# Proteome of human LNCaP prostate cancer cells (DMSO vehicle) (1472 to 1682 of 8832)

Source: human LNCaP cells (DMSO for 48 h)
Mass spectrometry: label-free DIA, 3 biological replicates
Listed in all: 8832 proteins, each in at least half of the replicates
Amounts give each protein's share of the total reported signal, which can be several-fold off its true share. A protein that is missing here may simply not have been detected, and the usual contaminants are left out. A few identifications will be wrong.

gene_name	name	share (ppm)
CPSF3	Cleavage and polyadenylation specificity factor subunit 3	140
AK6	Adenylate kinase isoenzyme 6	140
ANKZF1	tRNA endonuclease ANKZF1	140
NDUFAF2	NADH dehydrogenase [ubiquinone] 1 alpha subcomplex assembly factor 2	140
TDRKH	Tudor and KH domain-containing protein	140
DNAJC8	DnaJ homolog subfamily C member 8	140
TMEM263	Transmembrane protein 263	140
PMM2	Phosphomannomutase 2	140
SMAD1	Mothers against decapentaplegic homolog 1	140
ATP6AP1	V-type proton ATPase subunit S1	140
GNB1	Guanine nucleotide-binding protein G(I)/G(S)/G(T) subunit beta-1	140
CBR4	3-oxoacyl-[acyl-carrier-protein] reductase	140
UCHL5	Ubiquitin carboxyl-terminal hydrolase isozyme L5	140
DPP3	Dipeptidyl peptidase 3	140
RCC2	Protein RCC2	140
WASHC5	WASH complex subunit 5	140
UBE2O	(E3-independent) E2 ubiquitin-conjugating enzyme	140
PFDN1	Prefoldin subunit 1	140
TUBG1	Tubulin gamma-1 chain	140
PPP4R2	Serine/threonine-protein phosphatase 4 regulatory subunit 2	140
TOMM34	Mitochondrial import receptor subunit TOM34	140
NT5C2	Cytosolic purine 5'-nucleotidase	140
RRP15	RRP15-like protein	140
TIMM8B	Mitochondrial import inner membrane translocase subunit Tim8 B	140
BRIX1	Ribosome biogenesis protein BRX1 homolog	140
HAX1	HCLS1-associated protein X-1	140
TXNRD2	Thioredoxin reductase 2, mitochondrial	140
CYB5R1	NADH-cytochrome b5 reductase 1	140
DECR2	Peroxisomal 2,4-dienoyl-CoA reductase [(3E)-enoyl-CoA-producing]	140
NCBP1	Nuclear cap-binding protein subunit 1	140
GBE1	1,4-alpha-glucan-branching enzyme	140
MRPS6	Small ribosomal subunit protein bS6m	140
HEBP1	Heme-binding protein 1	140
WBP2	WW domain-binding protein 2	140
SEC63	Translocation protein SEC63 homolog	140
MCFD2	Multiple coagulation factor deficiency protein 2	140
UBXN1	UBX domain-containing protein 1	140
RDH13	Retinol dehydrogenase 13	140
SGPL1	Sphingosine-1-phosphate lyase 1	140
CUL3	Cullin-3	140
OTULIN	Ubiquitin thioesterase otulin	140
EXOSC2	Exosome complex component RRP4	140
IRF2BPL	Probable E3 ubiquitin-protein ligase IRF2BPL	140
OSTF1	Osteoclast-stimulating factor 1	140
MRPS28	Small ribosomal subunit protein bS1m	140
TIMM22	Mitochondrial import inner membrane translocase subunit Tim22	140
PDS5B	Sister chromatid cohesion protein PDS5 homolog B	140
SREK1	Splicing regulatory glutamine/lysine-rich protein 1	140
MMUT	Methylmalonyl-CoA mutase, mitochondrial	140
SSR1	Translocon-associated protein subunit alpha	140
DDX42	ATP-dependent RNA helicase DDX42	130
PGM1	Phosphoglucomutase-1	130
NDUFB8	NADH dehydrogenase [ubiquinone] 1 beta subcomplex subunit 8, mitochondrial	130
DHX30	ATP-dependent RNA helicase DHX30	130
LRRC40	Leucine-rich repeat-containing protein 40	130
HPF1	Histone PARylation factor 1	130
ARHGAP1	Rho GTPase-activating protein 1	130
RHOT1	Mitochondrial Rho GTPase 1	130
PFN2	Profilin-2	130
PPP1R7	Protein phosphatase 1 regulatory subunit 7	130
RRAGC	Ras-related GTP-binding protein C	130
CD9	CD9 antigen	130
CHMP4B	Charged multivesicular body protein 4b	130
NDUFS6	NADH dehydrogenase [ubiquinone] iron-sulfur protein 6, mitochondrial	130
ABHD11	sn-1-specific diacylglycerol lipase ABHD11	130
MZT2B	Mitotic-spindle organizing protein 2B	130
CLINT1	Clathrin interactor 1	130
GNG12	Guanine nucleotide-binding protein G(I)/G(S)/G(O) subunit gamma-12	130
GLUL	Glutamine synthetase	130
PLOD1	Procollagen-lysine,2-oxoglutarate 5-dioxygenase 1	130
CDC123	Translation initiation factor eIF2 assembly protein	130
IGBP1	Immunoglobulin-binding protein 1	130
NUP85	Nuclear pore complex protein Nup85	130
KGD4	Alpha-ketoglutarate dehydrogenase component 4	130
CBX1	Chromobox protein homolog 1	130
SLC25A22	Mitochondrial glutamate carrier 1	130
COA4	Cytochrome c oxidase assembly factor 4 homolog, mitochondrial	130
NAGA	Alpha-N-acetylgalactosaminidase	130
IAH1	Isoamyl acetate-hydrolyzing esterase 1 homolog	130
TRAF4	TNF receptor-associated factor 4	130
NUP210	Nuclear pore membrane glycoprotein 210	130
VKORC1L1	Vitamin K epoxide reductase complex subunit 1-like protein 1	130
PKP3	Plakophilin-3	130
EIF2AK2	Interferon-induced, double-stranded RNA-activated protein kinase	130
DDX23	Probable ATP-dependent RNA helicase DDX23	130
NAGK	N-acetyl-D-glucosamine kinase	130
EPS8L2	Epidermal growth factor receptor kinase substrate 8-like protein 2	130
HIGD2A	HIG1 domain family member 2A, mitochondrial	130
ADSL	Adenylosuccinate lyase	130
HEATR1	HEAT repeat-containing protein 1	130
PPP3R1	Calcineurin subunit B type 1	130
MTHFD2	Bifunctional methylenetetrahydrofolate dehydrogenase/cyclohydrolase, mitochondrial	130
PTGES2	Prostaglandin E synthase 2	130
ACAD9	Complex I assembly factor ACAD9, mitochondrial	130
BROX	BRO1 domain-containing protein BROX	130
CYB5R3	NADH-cytochrome b5 reductase 3	130
ANXA11	Annexin A11	130
TARDBP	TAR DNA-binding protein 43	130
GINS3	DNA replication complex GINS protein PSF3	130
LANCL1	Glutathione S-transferase LANCL1	130
LSM14B	Protein LSM14 homolog B	130
CYFIP1	Cytoplasmic FMR1-interacting protein 1	130
POP1	Ribonucleases P/MRP protein subunit POP1	130
SDSL	Serine dehydratase-like	130
BYSL	Bystin	130
SMPD4	Sphingomyelin phosphodiesterase 4	130
MRPL46	Large ribosomal subunit protein mL46	130
BCL2L13	Bcl-2-like protein 13	130
NDUFA11	NADH dehydrogenase [ubiquinone] 1 alpha subcomplex subunit 11	130
TBRG4	FAST kinase domain-containing protein 4	130
SMPD1	Sphingomyelin phosphodiesterase	130
ACIN1	Apoptotic chromatin condensation inducer in the nucleus	130
RIOK3	Serine/threonine-protein kinase RIO3	130
HBS1L	HBS1-like protein	130
CSNK2A1	Casein kinase II subunit alpha	130
ARFGEF1	Brefeldin A-inhibited guanine nucleotide-exchange protein 1	130
DCTD	Deoxycytidylate deaminase	130
TRUB1	Pseudouridylate synthase TRUB1	130
UBA6	Ubiquitin-like modifier-activating enzyme 6	130
SRR	Serine racemase	130
IVD	Isovaleryl-CoA dehydrogenase, mitochondrial	130
THOP1	Thimet oligopeptidase	130
ACO1	Cytoplasmic aconitate hydratase	130
LNPEP	Leucyl-cystinyl aminopeptidase	130
OGT	UDP-N-acetylglucosamine--peptide N-acetylglucosaminyltransferase 110 kDa subunit	130
AK3	GTP:AMP phosphotransferase AK3, mitochondrial	130
EMC2	ER membrane protein complex subunit 2	130
RCL1	RNA 3'-terminal phosphate cyclase-like protein	130
SCOC	Short coiled-coil protein	130
NDUFB3	NADH dehydrogenase [ubiquinone] 1 beta subcomplex subunit 3	130
RP2	Protein XRP2	130
FIS1	Mitochondrial fission 1 protein	130
PICALM	Phosphatidylinositol-binding clathrin assembly protein	130
TM9SF2	Transmembrane 9 superfamily member 2	130
MRPL24	Large ribosomal subunit protein uL24m	130
SEC24A	Protein transport protein Sec24A	130
RAB3GAP2	Rab3 GTPase-activating protein non-catalytic subunit	130
PRRC2A	Protein PRRC2A	130
HLTF	Helicase-like transcription factor	130
YTHDC2	3'-5' RNA helicase YTHDC2	130
NHERF1	Na(+)/H(+) exchange regulatory cofactor NHE-RF1	130
VPS35L	VPS35 endosomal protein-sorting factor-like	130
SRP19	Signal recognition particle 19 kDa protein	130
FXR2	RNA-binding protein FXR2	130
DCAF8	DDB1- and CUL4-associated factor 8	130
FOXRED1	FAD-dependent oxidoreductase domain-containing protein 1	130
WBP11	WW domain-binding protein 11	130
AP3D1	AP-3 complex subunit delta-1	130
ATP6V1C1	V-type proton ATPase subunit C 1	120
NHP2	H/ACA ribonucleoprotein complex subunit 2	120
PPAN	Suppressor of SWI4 1 homolog	120
SETD3	Actin-histidine N-methyltransferase	120
NELFCD	Negative elongation factor C/D	120
PPP1R10	Serine/threonine-protein phosphatase 1 regulatory subunit 10	120
NFU1	NFU1 iron-sulfur cluster scaffold homolog, mitochondrial	120
WDR11	WD repeat-containing protein 11	120
ELP3	Elongator complex protein 3	120
PARN	Poly(A)-specific ribonuclease PARN	120
SEC23IP	SEC23-interacting protein	120
GTF2I	General transcription factor II-I	120
COG2	Conserved oligomeric Golgi complex subunit 2	120
GSTZ1	Maleylacetoacetate isomerase	120
ACTN1	Alpha-actinin-1	120
L2HGDH	L-2-hydroxyglutarate dehydrogenase, mitochondrial	120
MIX23	Protein MIX23	120
MINPP1	Multiple inositol polyphosphate phosphatase 1	120
GALK1	Galactokinase	120
DERL1	Derlin-1	120
MOGS	Mannosyl-oligosaccharide glucosidase	120
PRRC1	Protein PRRC1	120
CIAO1	Probable cytosolic iron-sulfur protein assembly protein CIAO1	120
MRE11	Double-strand break repair protein MRE11	120
IDH3G	Isocitrate dehydrogenase [NAD] subunit gamma, mitochondrial	120
RFK	Riboflavin kinase	120
DENR	Density-regulated protein	120
GPX4	Phospholipid hydroperoxide glutathione peroxidase GPX4	120
SULT1A1	Sulfotransferase 1A1	120
COMTD1	Catechol O-methyltransferase domain-containing protein 1	120
PTDSS1	Phosphatidylserine synthase 1	120
PIN1	Peptidyl-prolyl cis-trans isomerase NIMA-interacting 1	120
USP47	Ubiquitin carboxyl-terminal hydrolase 47	120
AHCYL1	S-adenosylhomocysteine hydrolase-like protein 1	120
BAX	Apoptosis regulator BAX	120
CFAP20	Cilia- and flagella-associated protein 20	120
FKBP1A	Peptidyl-prolyl cis-trans isomerase FKBP1A	120
MRPL43	Large ribosomal subunit protein mL43	120
NOL10	Nucleolar protein 10	120
COPS7A	COP9 signalosome complex subunit 7a	120
TMED8	Protein TMED8	120
LMAN1	Protein ERGIC-53	120
MSMO1	Methylsterol monooxygenase 1	120
TSG101	Tumor susceptibility gene 101 protein	120
PBRM1	Protein polybromo-1	120
THOC5	THO complex subunit 5	120
MECR	Enoyl-[acyl-carrier-protein] reductase, mitochondrial	120
BANF1	Barrier-to-autointegration factor	120
ITPK1	Inositol-tetrakisphosphate 1-kinase	120
NDUFA10	NADH dehydrogenase [ubiquinone] 1 alpha subcomplex subunit 10, mitochondrial	120
METAP2	Methionine aminopeptidase 2	120
DHRS4	Dehydrogenase/reductase SDR family member 4	120
SNX5	Sorting nexin-5	120
CYB5B	Cytochrome b5 type B	120
EXOSC3	Exosome complex component RRP40	120
CUL2	Cullin-2	120
TCOF1	Treacle protein	120
TSFM	Elongation factor Ts, mitochondrial	120
CRKL	Crk-like protein	120
CREG1	Protein CREG1	120
SIAE	Sialate O-acetylesterase	120
NFIX	Nuclear factor 1 X-type	120
ZNF207	BUB3-interacting and GLEBS motif-containing protein ZNF207	120